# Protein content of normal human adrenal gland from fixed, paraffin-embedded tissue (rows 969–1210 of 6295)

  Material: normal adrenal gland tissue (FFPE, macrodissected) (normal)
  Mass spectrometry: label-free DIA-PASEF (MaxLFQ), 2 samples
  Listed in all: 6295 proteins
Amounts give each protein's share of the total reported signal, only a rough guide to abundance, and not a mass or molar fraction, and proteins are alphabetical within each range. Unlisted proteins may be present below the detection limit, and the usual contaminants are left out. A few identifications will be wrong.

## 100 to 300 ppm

| symbol | accession | description |
| --- | --- | --- |
| AARS1 | P49588 | Alanine--tRNA ligase, cytoplasmic |
| ABAT | P80404 | 4-aminobutyrate aminotransferase, mitochondrial |
| ABCC3 | O15438 | ATP-binding cassette sub-family C member 3 |
| ABLIM1 | O14639 | Actin-binding LIM protein 1 |
| ACACA | Q13085 | Acetyl-CoA carboxylase 1 |
| ACADS | P16219 | Short-chain specific acyl-CoA dehydrogenase, mitochondrial |
| ACADSB | P45954 | Short/branched chain specific acyl-CoA dehydrogenase, mitochondrial |
| ACLY | P53396 | ATP-citrate synthase |
| ACOT9 | Q9Y305 | Acyl-coenzyme A thioesterase 9, mitochondrial |
| ACSL1 | P33121 | Long-chain-fatty-acid--CoA ligase 1 |
| ACSL3 | O95573 | Fatty acid CoA ligase Acsl3 |
| ACTN2 | P35609 | Alpha-actinin-2 |
| ACTR3 | P61158 | Actin-related protein 3 |
| AIMP2 | Q13155 | Aminoacyl tRNA synthase complex-interacting multifunctional protein 2 |
| AIP | O00170 | AH receptor-interacting protein |
| AKR1A1 | P14550 | Aldo-keto reductase family 1 member A1 |
| AMPD2 | Q01433 | AMP deaminase 2 |
| AMPD3 | Q01432 | AMP deaminase 3 |
| ANKFY1 | Q9P2R3 | Rabankyrin-5 |
| ANP32B | Q92688 | Acidic leucine-rich nuclear phosphoprotein 32 family member B |
| APOA4 | P06727 | Apolipoprotein A-IV |
| ARF6 | P62330 | ADP-ribosylation factor 6 |
| ARGLU1 | Q9NWB6 | Arginine and glutamate-rich protein 1 |
| ARHGEF12 | Q9NZN5 | Rho guanine nucleotide exchange factor 12 |
| ARL6IP1 | Q15041 | ADP-ribosylation factor-like protein 6-interacting protein 1 |
| ATP2A2 | P16615 | Sarcoplasmic/endoplasmic reticulum calcium ATPase 2 |
| BCL2L13 | Q9BXK5 | Bcl-2-like protein 13 |
| BIN1 | O00499 | Myc box-dependent-interacting protein 1 |
| BOLA2 | Q9H3K6 | BolA-like protein 2 |
| BROX | Q5VW32 | BRO1 domain-containing protein BROX |
| C1QBP | Q07021 | Complement component 1 Q subcomponent-binding protein, mitochondrial |
| C8B | P07358 | Complement component C8 beta chain |
| CAMK1 | Q14012 | Calcium/calmodulin-dependent protein kinase type 1 |
| CAPN1 | P07384 | Calpain-1 catalytic subunit |
| CAPN2 | P17655 | Calpain-2 catalytic subunit |
| CD163 | Q86VB7 | Scavenger receptor cysteine-rich type 1 protein M130 |
| CDC42 | P60953 | Cell division control protein 42 homolog |
| CIRBP | Q14011 | Cold-inducible RNA-binding protein |
| CISD1 | Q9NZ45 | CDGSH iron-sulfur domain-containing protein 1 |
| CLPTM1 | O96005 | Putative lipid scramblase CLPTM1 |
| CMAS | Q8NFW8 | N-acylneuraminate cytidylyltransferase |
| CMPK1 | P30085 | UMP-CMP kinase |
| CNN2 | Q99439 | Calponin-2 |
| CNN3 | Q15417 | Calponin-3 |
| CNP | P09543 | 2',3'-cyclic-nucleotide 3'-phosphodiesterase |
| COPB2 | P35606 | Coatomer subunit beta' |
| COPS4 | Q9BT78 | COP9 signalosome complex subunit 4 |
| COQ5 | Q5HYK3 | 2-methoxy-6-polyprenyl-1,4-benzoquinol methylase, mitochondrial |
| CREG1 | O75629 | Protein CREG1 |
| CRIP2 | P52943 | Cysteine-rich protein 2 |
| CSE1L | P55060 | Exportin-2 |
| CSRP1 | P21291 | Cysteine and glycine-rich protein 1 |
| CTNNB1 | P35222 | Catenin beta-1 |
| CTSH | P09668 | Pro-cathepsin H |
| CTSS | P25774 | Cathepsin S |
| CTSZ | Q9UBR2 | Cathepsin Z |
| DDAH2 | O95865 | Putative hydrolase DDAH2 |
| DDB1 | Q16531 | DNA damage-binding protein 1 |
| DDC | P20711 | Aromatic-L-amino-acid decarboxylase |
| DDX46 | Q7L014 | Probable ATP-dependent RNA helicase DDX46 |
| DDX6 | P26196 | Probable ATP-dependent RNA helicase DDX6 |
| DERL1 | Q9BUN8 | Derlin-1 |
| DGLUCY | Q7Z3D6 | D-glutamate cyclase, mitochondrial |
| DNAJA3 | Q96EY1 | DnaJ homolog subfamily A member 3, mitochondrial |
| DTYMK | P23919 | Thymidylate kinase |
| ECE1 | P42892 | Endothelin-converting enzyme 1 |
| ECHDC2 | Q86YB7 | Enoyl-CoA hydratase domain-containing protein 2, mitochondrial |
| ECI2 | O75521 | Enoyl-CoA delta isomerase 2 |
| EHD2 | Q9NZN4 | EH domain-containing protein 2 |
| EHD4 | Q9H223 | EH domain-containing protein 4 |
| ELAVL1 | Q15717 | ELAV-like protein 1 |
| EML4 | Q9HC35 | Echinoderm microtubule-associated protein-like 4 |
| EPB41L2 | O43491 | Band 4.1-like protein 2 |
| EPB42 | P16452 | Protein 4.2 |
| EPDR1 | Q9UM22 | Mammalian ependymin-related protein 1 |
| EPRS1 | P07814 | Bifunctional glutamate/proline--tRNA ligase |
| ERMP1 | Q7Z2K6 | Endoplasmic reticulum metallopeptidase 1 |
| ERP29 | P30040 | Endoplasmic reticulum resident protein 29 |
| ETF1 | P62495 | Eukaryotic peptide chain release factor subunit 1 |
| FAHD2A | Q96GK7 | Oxaloacetate tautomerase FAHD2A, mitochondrial |
| FAM117B | Q6P1L5 | Protein FAM117B |
| FBL | P22087 | rRNA 2'-O-methyltransferase fibrillarin |
| FECH | P22830 | Ferrochelatase, mitochondrial |
| FKBP2 | P26885 | Peptidyl-prolyl cis-trans isomerase FKBP2 |
| FKBP3 | Q00688 | Peptidyl-prolyl cis-trans isomerase FKBP3 |
| FKBP4 | Q02790 | Peptidyl-prolyl cis-trans isomerase FKBP4 |
| FKBP5 | Q13451 | Peptidyl-prolyl cis-trans isomerase FKBP5 |
| FLNC | Q14315 | Filamin-C |
| FLOT2 | Q14254 | Flotillin-2 |
| GAR1 | Q9NY12 | H/ACA ribonucleoprotein complex subunit 1 |
| GARS1 | P41250 | Glycine--tRNA ligase |
| GATD3 | P0DPI2 | Glutamine amidotransferase-like class 1 domain-containing protein 3, mitochondrial |
| GDI1 | P31150 | Rab GDP dissociation inhibitor alpha |
| GFPT1 | Q06210 | Glutamine--fructose-6-phosphate aminotransferase [isomerizing] 1 |
| GMPR2 | Q9P2T1 | GMP reductase 2 |
| GNAI1 | P63096 | Guanine nucleotide-binding protein G(i) subunit alpha-1 |
| GNS | P15586 | N-acetylglucosamine-6-sulfatase |
| GRAMD4 | Q6IC98 | GRAM domain-containing protein 4 |
| GTF2I | P78347 | General transcription factor II-I |
| HARS1 | P12081 | Histidine--tRNA ligase, cytoplasmic |
| HDGF | P51858 | Hepatoma-derived growth factor |
| HDHD5 | Q9BXW7 | Haloacid dehalogenase-like hydrolase domain-containing 5 |
| HINT2 | Q9BX68 | Adenosine 5'-monophosphoramidase HINT2 |
| HNRNPH3 | P31942 | Heterogeneous nuclear ribonucleoprotein H3 |
| HNRNPR | O43390 | Heterogeneous nuclear ribonucleoprotein R |
| HNRNPUL2 | Q1KMD3 | Heterogeneous nuclear ribonucleoprotein U-like protein 2 |
| HSD17B8 | Q92506 | (3R)-3-hydroxyacyl-CoA dehydrogenase |
| IBA57 | Q5T440 | Iron-sulfur cluster assembly factor IBA57, mitochondrial |
| IGLV3-21 | P80748 | Immunoglobulin lambda variable 3-21 |
| INTS3 | Q68E01 | Integrator complex subunit 3 |
| KCNJ5 | P48544 | G protein-activated inward rectifier potassium channel 4 |
| KPNB1 | Q14974 | Importin subunit beta-1 |
| KRT8 | P05787 | Keratin, type II cytoskeletal 8 |
| LAP3 | P28838 | Cytosol aminopeptidase |
| LCP1 | P13796 | Plastin-2 |
| LEMD2 | Q8NC56 | LEM domain-containing protein 2 |
| LMAN2 | Q12907 | Vesicular integral-membrane protein VIP36 |
| LRP1 | Q07954 | Prolow-density lipoprotein receptor-related protein 1 |
| LSM2 | Q9Y333 | U6 snRNA-associated Sm-like protein LSm2 |
| LYZ | P61626 | Lysozyme C |
| MACROH2A1 | O75367 | Core histone macro-H2A.1 |
| MARS1 | P56192 | Methionine--tRNA ligase, cytoplasmic |
| MECP2 | P51608 | Methyl-CpG-binding protein 2 |
| MFAP5 | Q13361 | Microfibrillar-associated protein 5 |
| MINPP1 | Q9UNW1 | Multiple inositol polyphosphate phosphatase 1 |
| MMUT | P22033 | Methylmalonyl-CoA mutase, mitochondrial |
| MOGS | Q13724 | Mannosyl-oligosaccharide glucosidase |
| MPST | P25325 | 3-mercaptopyruvate sulfurtransferase |
| MRRF | Q96E11 | Ribosome-recycling factor, mitochondrial |
| MTA1 | Q13330 | Metastasis-associated protein MTA1 |
| MTX1 | Q13505 | Metaxin-1 |
| MYDGF | Q969H8 | Myeloid-derived growth factor |
| MYEF2 | Q9P2K5 | Myelin expression factor 2 |
| MYL12B/MYL12A | O14950 | Myosin regulatory light chain 12B |
| MYO1D | O94832 | Unconventional myosin-Id |
| NANS | Q9NR45 | N-acetylneuraminate-9-phosphate synthase |
| NARS1 | O43776 | Asparagine--tRNA ligase, cytoplasmic |
| NCEH1 | Q6PIU2 | Neutral cholesterol ester hydrolase 1 |
| NCL | P19338 | Nucleolin |
| NDUFA12 | Q9UI09 | NADH dehydrogenase [ubiquinone] 1 alpha subcomplex subunit 12 |
| NDUFA4 | O00483 | Cytochrome c oxidase subunit NDUFA4 |
| NDUFA7 | O95182 | NADH dehydrogenase [ubiquinone] 1 alpha subcomplex subunit 7 |
| NDUFS2 | O75306 | NADH dehydrogenase [ubiquinone] iron-sulfur protein 2, mitochondrial |
| NEU1 | Q99519 | Sialidase-1 |
| NFS1 | Q9Y697 | Cysteine desulfurase |
| NIPSNAP2 | O75323 | Protein NipSnap homolog 2 |
| NOMO1 | Q15155 | BOS complex subunit NOMO1 |
| NOP56 | O00567 | Nucleolar protein 56 |
| NOP58 | Q9Y2X3 | Nucleolar protein 58 |
| NQO2 | P16083 | Ribosyldihydronicotinamide dehydrogenase [quinone] |
| NT5C | Q8TCD5 | 5'(3')-deoxyribonucleotidase, cytosolic type |
| NUDT21 | O43809 | Cleavage and polyadenylation specificity factor subunit 5 |
| OGN | P20774 | Mimecan |
| OPLAH | O14841 | 5-oxoprolinase |
| ORM2 | P19652 | Alpha-1-acid glycoprotein 2 |
| OTUB1 | Q96FW1 | Ubiquitin thioesterase OTUB1 |
| OXSR1 | O95747 | Serine/threonine-protein kinase OSR1 |
| PACSIN2 | Q9UNF0 | Protein kinase C and casein kinase substrate in neurons protein 2 |
| PBRM1 | Q86U86 | Protein polybromo-1 |
| PDLIM5 | Q96HC4 | PDZ and LIM domain protein 5 |
| PGM2 | Q96G03 | Phosphopentomutase |
| PIPOX | Q9P0Z9 | Peroxisomal sarcosine oxidase |
| PLIN2 | Q99541 | Perilipin-2 |
| PLIN3 | O60664 | Perilipin-3 |
| PPOX | P50336 | Protoporphyrinogen oxidase |
| PRKACB | P22694 | cAMP-dependent protein kinase catalytic subunit beta |
| PRMT5 | O14744 | Protein arginine N-methyltransferase 5 |
| PRPF19 | Q9UMS4 | Pre-mRNA-processing factor 19 |
| PRPF8 | Q6P2Q9 | Pre-mRNA-processing-splicing factor 8 |
| PRPH | P41219 | Peripherin |
| PSMA4 | P25789 | Proteasome subunit alpha type-4 |
| PSMB6 | P28072 | Proteasome subunit beta type-6 |
| PSMB8 | P28062 | Proteasome subunit beta type-8 |
| PSMC5 | P62195 | 26S proteasome regulatory subunit 8 |
| PSMD11 | O00231 | 26S proteasome non-ATPase regulatory subunit 11 |
| PSMD12 | O00232 | 26S proteasome non-ATPase regulatory subunit 12 |
| PSMD5 | Q16401 | 26S proteasome non-ATPase regulatory subunit 5 |
| PTPA | Q15257 | Serine/threonine-protein phosphatase 2A activator |
| PYGL | P06737 | Glycogen phosphorylase, liver form |
| RAB21 | Q9UL25 | Ras-related protein Rab-21 |
| RABGAP1L | B7ZAP0 | Rab GTPase-activating protein 1-like, isoform 10 |
| RCC1L | Q96I51 | RCC1-like G exchanging factor-like protein |
| RGS22 | Q8NE09 | Regulator of G-protein signaling 22 |
| RHOA | P61586 | Transforming protein RhoA |
| RPL24 | P83731 | Large ribosomal subunit protein eL24 |
| RPL34 | P49207 | Large ribosomal subunit protein eL34 |
| RPL35 | P42766 | Large ribosomal subunit protein uL29 |
| RPL5 | P46777 | Large ribosomal subunit protein uL18 |
| RPS8 | P62241 | Small ribosomal subunit protein eS8 |
| SARNP | P82979 | SAP domain-containing ribonucleoprotein |
| SBDS | Q9Y3A5 | Ribosome maturation protein SBDS |
| SCAMP3 | O14828 | Secretory carrier-associated membrane protein 3 |
| SCD5 | Q86SK9 | Stearoyl-CoA desaturase 5 |
| SDR39U1 | Q9NRG7 | Epimerase family protein SDR39U1 |
| SEC24C | P53992 | Protein transport protein Sec24C |
| SEC31A | O94979 | Protein transport protein Sec31A |
| SEC61B | P60468 | Protein transport protein Sec61 subunit beta |
| SERBP1 | Q8NC51 | SERPINE1 mRNA-binding protein 1 |
| SF3B3 | Q15393 | Splicing factor 3B subunit 3 |
| SFXN5 | Q8TD22 | Sideroflexin-5 |
| SH3BGRL | O75368 | Adapter SH3BGRL |
| SLC25A24 | Q6NUK1 | Mitochondrial adenyl nucleotide antiporter SLC25A24 |
| SNRPGP15/SNRPG | A8MWD9 | Putative small nuclear ribonucleoprotein G-like protein 15 |
| SNX1 | Q13596 | Sorting nexin-1 |
| SNX12 | Q9UMY4 | Sorting nexin-12 |
| SNX3 | O60493 | Sorting nexin-3 |
| SRSF4 | Q08170 | Serine/arginine-rich splicing factor 4 |
| SRSF7 | Q16629 | Serine/arginine-rich splicing factor 7 |
| STAT5A | P42229 | Signal transducer and activator of transcription 5A |
| STEAP4 | Q687X5 | Metalloreductase STEAP4 |
| STOM | P27105 | Stomatin |
| SUN2 | Q9UH99 | SUN domain-containing protein 2 |
| SUOX | P51687 | Sulfite oxidase, mitochondrial |
| SUSD2 | Q9UGT4 | Sushi domain-containing protein 2 |
| TAF6L | Q9Y6J9 | TAF6-like RNA polymerase II p300/CBP-associated factor-associated factor 65 kDa subunit 6L |
| TARDBP | Q13148 | TAR DNA-binding protein 43 |
| TFRC | P02786 | Transferrin receptor protein 1 |
| TK2 | O00142 | Thymidine kinase 2, mitochondrial |
| TMEM245 | Q9H330 | Transmembrane protein 245 |
| TMEM33 | P57088 | Transmembrane protein 33 |
| TMEM43 | Q9BTV4 | Transmembrane protein 43 |
| TMEM70 | Q9BUB7 | Transmembrane protein 70, mitochondrial |
| TMPO | P42167 | Lamina-associated polypeptide 2, isoforms beta/gamma |
| TMX3 | Q96JJ7 | Protein disulfide-isomerase TMX3 |
| TRMT10C | Q7L0Y3 | tRNA methyltransferase 10 homolog C |
| TSPAN7 | P41732 | Tetraspanin-7 |
| TTLL12 | Q14166 | Tubulin--tyrosine ligase-like protein 12 |
| TUBB6 | Q9BUF5 | Tubulin beta-6 chain |
| UCHL3 | P15374 | Ubiquitin carboxyl-terminal hydrolase isozyme L3 |
| UFL1 | O94874 | E3 UFM1-protein ligase 1 |
| UGGT1 | Q9NYU2 | UDP-glucose:glycoprotein glucosyltransferase 1 |
| UMPS | P11172 | Uridine 5'-monophosphate synthase |
| UPF1 | Q92900 | Regulator of nonsense transcripts 1 |
| UQCRB | P14927 | Cytochrome b-c1 complex subunit 7 |
| UROD | P06132 | Uroporphyrinogen decarboxylase |
| USP5 | P45974 | Ubiquitin carboxyl-terminal hydrolase 5 |
| VAPB | O95292 | Vesicle-associated membrane protein-associated protein B/C |
| VAT1L | Q9HCJ6 | Synaptic vesicle membrane protein VAT-1 homolog-like |
| VAV2 | P52735 | Guanine nucleotide exchange factor VAV2 |
| VDAC3 | Q9Y277 | Non-selective voltage-gated ion channel VDAC3 |
| VPS33A | Q96AX1 | Vacuolar protein sorting-associated protein 33A |
| ZC3HAV1 | Q7Z2W4 | Zinc finger CCCH-type antiviral protein 1 |